# I79_000655 Integrin beta in Cricetulus griseus [G3GSN8]

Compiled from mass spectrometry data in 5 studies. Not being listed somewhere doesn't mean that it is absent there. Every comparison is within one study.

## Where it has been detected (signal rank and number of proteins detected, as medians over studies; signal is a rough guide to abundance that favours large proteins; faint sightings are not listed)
* CHO-K1GS cells; rank 920 of 4700 (1 study)
* CHO-K1 cells; rank 1700 of 4200 (2 studies, 880 to 2400)

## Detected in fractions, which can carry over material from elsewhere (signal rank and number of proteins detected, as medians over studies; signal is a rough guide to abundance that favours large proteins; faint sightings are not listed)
* CHO cells, subcellular fractions pooled; rank 610 of 4600 (1 study)

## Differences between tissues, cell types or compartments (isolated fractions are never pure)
* small extracellular vesicles vs microvesicles, late death phase — Cricetulus griseus CHO-K1 cells — quantified only in MV late death (n=2)